Title: C-X-C motif chemokine 16 (CXCL16), Homo sapiens [Q9H2A7]

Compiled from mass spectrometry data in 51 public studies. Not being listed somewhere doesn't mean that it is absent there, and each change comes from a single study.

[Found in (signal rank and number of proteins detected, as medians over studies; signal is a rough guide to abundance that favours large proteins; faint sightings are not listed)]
lens capsule	rank 320 of 680 (2 studies, 260 to 370)
cerebrospinal fluid	rank 500 of 1100 (11 studies, middle half 450 to 670)
urine	rank 610 of 1500 (3 studies, 290 to 650)
sperm	rank 1400 of 4500 (6 studies, 1100 to 2700)
bronchoalveolar lavage fluid	rank 1400 of 3300 (2 studies, 800 to 2000)
carotid atherosclerotic plaque	rank 1800 of 4400 (1 study)
gastric cancer cell lines	rank 2400 of 7500 (1 study)
anterior lens capsule	rank 2800 of 5500 (1 study)
aortic valve	rank 2500 of 3800 (1 study)
monocyte-derived macrophages	rank 3300 of 5800 (3 studies, 1900 to 3500)
intestinal organoid monolayers (Homo sapiens with microbial community)	rank 3700 of 6300 (1 study)
microglia	rank 4100 of 7200 (1 study)
liver metastasis	rank 4300 of 7000 (1 study)
iPSC-derived macrophages	rank 5100 of 9100 (1 study)

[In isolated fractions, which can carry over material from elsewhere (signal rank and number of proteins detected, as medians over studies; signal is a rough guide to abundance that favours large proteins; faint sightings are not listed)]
colorectal cancer organoids, culture medium	rank 220 of 3700 (1 study)
SW480 cells, culture medium	rank 490 of 5100 (1 study)

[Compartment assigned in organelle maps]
nucleus (UniProt gives cell membrane and secreted)	NCI-H727 cells

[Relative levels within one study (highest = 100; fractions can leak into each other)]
BT-20 cells 100, SUM149PT cells 92, T47D cells 69, HCC1419 cells 63, down to CAL-51 cells 44
SEM cells cell surface 100

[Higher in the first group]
cultured human brain endothelial cells; interferon gamma vs untreated: quantified only in Brain IFNγ (n=3)
human Caco-2 cells; TNFa-mix vs untreated: 2.7x (n=6)
cultured human cells; covalent PIN1 inhibitor CL71 vs DMSO: 1.4x (n=2)
cultured human cells; covalent PIN1 inhibitor CL74 vs DMSO: 1.5x (n=2)
human induced pluripotent stem cells differentiated into keratinocytes in culture; day 17 of differentiation vs day 0: quantified only in Day 17 (n=5)
cultured human liver endothelial cells; interferon gamma vs untreated: quantified only in Liver IFNγ (n=3)
human NCI-H1944 lung adenocarcinoma cells; IFN-γ (48 h) vs no IFN-γ, both with negative control siRNA: 1.3x (n=3)
human NCI-H1944 lung adenocarcinoma cells; IFN-γ (48 h) vs no IFN-γ, both with PTP4A1 siRNA: 1.3x (n=3)

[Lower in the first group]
extracellular vesicles isolated from human amniotic fluid; term vs second trimester gestation: 2.4x (n=6)
concentrated conditioned medium of human bone marrow-derived multipotent stromal cells cultured in serum-free medium; CHIR99021 plus IFN-gamma vs IFN-gamma alone: 2.5x (n=4)
culture medium of human HaCaT keratinocytes; V8 protease (24 h) vs vehicle control: 3x (n=5)
human HCT116 cells with auxin-inducible degron-tagged UPF1; auxin-induced UPF1 depletion (15 h) vs DMSO: 1.6x (n=5)
human HEK293 wild-type cells; hypoxia (1% O2, 1 week) vs normoxia (21% O2): quantified only in Normoxia (n=3)
human HFFF-TERT fibroblasts, cell-surface glycoprotein enrichment; vaccinia virus infection (18 h) vs mock: 4.2x (n=2)
human induced pluripotent stem cells differentiated into keratinocytes in culture; passage 0 vs day 17 of differentiation: quantified only in Day 17 (n=5)
early-stage non-small cell lung cancer tumours; large cell neuroendocrine carcinoma vs adenocarcinoma: 1.4x (n=10)

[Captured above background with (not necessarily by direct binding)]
culture medium of human 293T cells; biotinylated glycoproteins vs non-biotinylated background, TECPR2 mutant cells: quantified only in MUT secretome (n=4)
cell surface of human 293T cells; biotinylated glycoproteins vs non-biotinylated background, TECPR2 mutant cells: 50x (n=4)